# PA0962, Probable dna-binding stress protein in Pseudomonas aeruginosa

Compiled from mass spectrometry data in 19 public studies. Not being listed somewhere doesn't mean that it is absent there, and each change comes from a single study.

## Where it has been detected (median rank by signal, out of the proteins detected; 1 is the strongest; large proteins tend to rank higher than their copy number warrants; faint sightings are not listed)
* cultured cells: no. 160 of 2800 (11 studies, middle half 78 to 240)
* intracellular in epithelial cells (Pseudomonas aeruginosa with Homo sapiens): no. 350 of 4200 (1 study)
* cultured cells (Pseudomonas aeruginosa with Pseudomonas phage phiKZ): no. 490 of 3000 (2 studies, 300 to 680)
* cultured cells (Pseudomonas aeruginosa with Pseudomonas phage WCHPA-P1): no. 730 of 3400 (1 study)

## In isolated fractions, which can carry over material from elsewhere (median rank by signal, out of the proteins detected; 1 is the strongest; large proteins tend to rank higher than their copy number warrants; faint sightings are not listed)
* cultured cells, extracellular vesicles: no. 100 of 1500 (2 studies, 58 to 140)
* cultured cells, soluble fraction: no. 140 of 2200 (1 study)
* cultured cells, culture medium: no. 110 of 590 (1 study)
* cultured cells, cell surface: no. 150 of 930 (1 study)

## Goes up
* hydrogen peroxide (2 h) vs untreated 2 h control, in Pseudomonas aeruginosa clinical isolate LESB58 grown in cation-adjusted Mueller-Hinton broth: 2.5-fold (n=4)
* hydrogen peroxide (2 h) vs untreated 2 h control, in Pseudomonas aeruginosa clinical isolate LESlike1 grown in cation-adjusted Mueller-Hinton broth: 2.1-fold (n=4)

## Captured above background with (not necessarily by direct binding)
* heme probe IW02 vs DMSO, in probe-labelled, biotin-enriched proteins from Pseudomonas aeruginosa PAO1 cells: 4-fold (n=4)